GlcCer 18:1;O2/18:1

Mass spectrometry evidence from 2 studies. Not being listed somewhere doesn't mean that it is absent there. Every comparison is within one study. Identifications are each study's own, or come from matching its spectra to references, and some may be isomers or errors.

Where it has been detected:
- liver (Homo sapiens): 1 study
- blood plasma (Homo sapiens): 1 study
- urine (Homo sapiens): 1 study

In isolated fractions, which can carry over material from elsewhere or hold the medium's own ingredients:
- corpus luteum, lipid droplets (Bos taurus): 1 study